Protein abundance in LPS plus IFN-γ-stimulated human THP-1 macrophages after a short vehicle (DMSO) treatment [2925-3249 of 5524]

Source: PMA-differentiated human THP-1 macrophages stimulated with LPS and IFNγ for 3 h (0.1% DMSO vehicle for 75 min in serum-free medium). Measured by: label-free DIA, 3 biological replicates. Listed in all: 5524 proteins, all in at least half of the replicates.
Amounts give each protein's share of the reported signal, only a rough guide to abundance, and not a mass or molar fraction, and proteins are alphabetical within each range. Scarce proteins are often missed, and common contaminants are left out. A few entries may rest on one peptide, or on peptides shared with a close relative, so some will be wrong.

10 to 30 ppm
ABCB7; ABI2; ACACA; ACAD8; ACADSB; ACOX3; ACSL5; ADAMDEC1; ADISSP; AGA; AGL; AKAP1; AKT1; ALG12; ANKHD1; APOBEC3G; ARHGAP26; ARHGEF11; ARL2; ATF3; ATP11A; ATRX; B4GALT1; BAIAP2; BLTP3A; BRD2.
BRD4; BUD13; C2CD2L; CARM1; CCDC22; CCDC93; CCPG1; CCZ1B/CCZ1; CD209; CD46; CD48; CD84; CDC45; CDIPT; CDK2; CDK4; CDK9; CEP43; CHURC1; CIP2A; CLCC1; CMTM3; CNK3/IPCEF1/IPCEF1; CNOT2; COG2; COG3.
COL23A1; COL9A2; COMMD10; CRK; CTNNA1; CUL4B; CWC27; CYP1B1; DBR1; DCUN1D5; DDX19A; DDX31; DDX50; DDX51; DDX52; DDX60L; DECR2; DGUOK; DHRS7B; DHX36; DHX8; DLGAP4; DNAJA4; EDEM3; EHMT1; EIF5A2.
ELAC2; ELMOD2; ELP4; EMC4; EP300; EPDR1; ERAL1; ERLEC1; EXOC4; F8A1; FAM210A; FASTKD2; FECH; FHOD1; FNDC3A; FUCA2; FUT8; GABPA; GBF1; GET4; GIMAP1; GIT1; GOPC; GPKOW; GRAMD1A; GSDME.
GSK3A; GTF3C1; GTF3C3; GTF3C5; HACL1; HELZ2; HGS; IAH1; IFIT1; IKZF1; INPP1; INTS1; INTS14; IREB2; IRF9; ISG20L2; ITGAV; ITGB5; KATNA1; KDM3B; KIAA2013; KIFC1; LANCL1; LARP4B; LAT2; LIG4.
LRCH4; LUC7L; LYSMD2; MAGEB2; MAPKAPK3; MARK2; MARK3; MBD1; MBD2; MBD3; MEMO1; METTL14; MIEN1; MILR1; MITD1; MKNK1; MKRN2; MRPL16; MRPL2; MRPL42; MRPS11; MRPS15; MRPS6; MTA1; MTFR1L; MTHFR.
MTIF2; MTMR6; MYO1B; N4BP1; NAA25; NACC1; NBN; NCK2; NDRG3; NDUFA7; NDUFAF3; NELFA; NME7; NMNAT1; NOM1; NRP2; NSMAF; NT5C2; NUP160; ODR4; P2RX4; PANX1; PARP12; PCBD1; PCCB; PCF11.
PCNT; PCYT2; PDE6D; PHAX; PIGG; PLAUR; PLEKHF1; PNPLA6; POGLUT3; POLD2; POLG2; POLR1E; POLR1G; PPP1R10; PRKAB1; PRPSAP2; PSD3; PTPA; PTPN23; PTPRK; PUM2; PUS1; PVR; QNG1; QTRT1; RAB12.
RALBP1; RARS2; RASAL3; RBBP5; RBBP6; RBM33; RBMXL1; RCC1L; RETREG3; REXO2; RGPD5; RIOX1; RIPK2; RNASE2; RNF40; ROCK1; RPP30; RPRD2; RSBN1; RTN4IP1; RWDD1; RWDD4; SAP130; SATB1; SCAF8; SEC11C.
SEC22A; SEC24B; SETD7; SGK3; SKIC2; SLC12A2; SLC12A9; SLC17A5; SLC20A2; SLC25A32; SLC31A1; SLC4A2; SLFN5; SMAP1; SMG1; SMG8; SMPD4; SNAPIN; SNUPN; SOAT1; SPC24; SPEN; SPRYD4; SREK1; SRPK1; STRN4.
STX17; STX3; SUZ12; SYNE3; SYNJ2BP; TACO1; TAOK2; TBCD; TBK1; TDRD7; TESC; TFCP2; THEM6; THOC7; TIMM9; TLK2; TMA16; TMEM245; TMLHE; TNFAIP3; TNKS1BP1; TOR1B; TOR3A; TPD52; TRAF2; TRAPPC1.
TRAPPC2L; TRAPPC4; TRMT1L; TSC22D4; TTC4; TTC5; TUBGCP3; TUBGCP6; TUSC2; TYMS; TYROBP; UBE2E1; UBE2H; UBE2J1; UCK2; UQCC1; USP3; UTP11; VIRMA; VPS33A; VPS35L; WARS2; WASHC3; WASHC5; WDR70; WDR74.
WDR81; WDR91; XAB2; XIRP1; XPO4; XRCC4; XYLB; YIF1B; YTHDF1; ZFP91; ZNF512B; ZNF598; ZNRF2.